Hps1 BLOC-3 complex member HPS1 in Mus musculus

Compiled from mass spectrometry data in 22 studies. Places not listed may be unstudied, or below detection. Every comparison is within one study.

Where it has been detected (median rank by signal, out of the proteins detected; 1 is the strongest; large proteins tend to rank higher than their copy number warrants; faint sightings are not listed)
• bone marrow inflammatory monocytes  no. 720 of 6700 (1 study)
• thymus  no. 2100 of 8000 (1 study)
• microglia  no. 3800 of 6300 (7 studies, 2900 to 5900)
• IMG microglial cells  no. 4200 of 7700 (2 studies, 3800 to 4500)
• dorsal root ganglion  no. 4500 of 8800 (2 studies, 2600 to 6500)
• spinal cord macrophages  no. 5100 of 8400 (1 study)
• T cells  no. 4800 of 7400 (1 study)
• podocytes  no. 5000 of 7400 (1 study)
• visceral adipose tissue  no. 5600 of 8700 (1 study)
• subcutaneous adipose tissue  no. 5900 of 8700 (1 study)

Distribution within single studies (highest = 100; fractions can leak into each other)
• microglia 100, cultured microglia 28, BV-2 cells 16
• dorsal root ganglion 100, sciatic nerve 45

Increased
• livers of adult female mice after 24 h fasting | hepatocyte Tsc1 knockout vs wild type | 1.7x (n=4)
• cytoplasmic fraction of livers from 3-month-old C57BL/6 mice | hepatocyte-specific Atg7 knockout vs control | 7.1x

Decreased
• primary B cells from mouse lymph nodes | activated vs naive | 12x (n=3)
• B cells purified from lymph nodes of adult C57BL/6 mice | anti-CD40 (40 h) vs naive | quantified only in naive (n=3)
• B cells purified from lymph nodes of adult C57BL/6 mice | anti-IgM (40 h) vs naive | 25x (n=3)
• B cells purified from lymph nodes of adult C57BL/6 mice | anti-IgM + IL-4 (40 h) vs naive | 1.7x (n=3)

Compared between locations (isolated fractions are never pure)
• Mus musculus | dorsal spinal cord vs dorsal root ganglia | quantified only in DRG (n=6)

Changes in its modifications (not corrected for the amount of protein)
• S282 phosphorylation (O08983): mouse 3T3-L1 adipocytes differentiated in culture | insulin (100 nM, 10 min) vs no insulin, in MPQ-treated cells | quantified only in MPQ insulin (n=4)
• S282 phosphorylation (O08983): mouse 3T3-L1 adipocytes differentiated in culture | chronic insulin vs untreated, both insulin-stimulated | 9.4x lower (n=4)
• S282 phosphorylation (O08983): mouse embryonic stem cells (E14TG2a) differentiated towards epiblast-like cells | 30 min of epiblast-like cell induction vs untreated | quantified only in 30 min (n=4)
• S282 phosphorylation (O08983): Erk1-knockout, Erk2-null mouse embryonic stem cells expressing analogue-sensitive Erk2 Q103A and inducible cRAF-ErT2 | 4OHT induction of cRAF-ErT2 (2 h) vs non-induced, both with DMSO | 4.6x higher (n=3)
• S282 phosphorylation (O08983): Erk1-knockout, Erk2-null mouse embryonic stem cells expressing analogue-sensitive Erk2 Q103A and inducible cRAF-ErT2 | 1-NM-PP1 vs DMSO pretreatment, both with 4OHT induction | 3.6x lower (n=3)